## F14P3.15 Eukaryotic translation initiation factor 3 subunit M in Arabidopsis thaliana

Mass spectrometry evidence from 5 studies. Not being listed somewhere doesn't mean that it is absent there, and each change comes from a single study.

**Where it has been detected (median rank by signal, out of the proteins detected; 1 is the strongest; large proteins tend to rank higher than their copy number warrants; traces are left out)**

seed [rank 820 of 7800 (1 study)]
mature pollen [rank 1300 of 3700 (1 study)]

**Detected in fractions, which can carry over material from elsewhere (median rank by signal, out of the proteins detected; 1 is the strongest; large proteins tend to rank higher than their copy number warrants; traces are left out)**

cell suspension culture, soluble fraction [rank 430 of 6000 (1 study)]
seed, polysomes [rank 660 of 5300 (1 study)]
inflorescence, nuclei-enriched extract [rank 540 of 3200 (1 study)]
seed, monosomes [rank 1100 of 6300 (1 study)]